XENTR_v90030884mg (Actin-related protein 3), Xenopus tropicalis [A0A1B8XWA2]

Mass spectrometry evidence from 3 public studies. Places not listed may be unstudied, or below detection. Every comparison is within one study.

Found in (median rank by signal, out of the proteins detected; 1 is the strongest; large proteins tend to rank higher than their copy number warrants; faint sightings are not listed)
* toe tip [#200 of 2300 (1 study)]
* back skin [#210 of 2100 (1 study)]
* toe tip with claw [#300 of 2100 (1 study)]
* embryo [#680 of 1900 (1 study)]

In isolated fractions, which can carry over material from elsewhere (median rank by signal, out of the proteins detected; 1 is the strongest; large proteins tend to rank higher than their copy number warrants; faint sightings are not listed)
* skin, stratum corneum [#170 of 1200 (1 study)]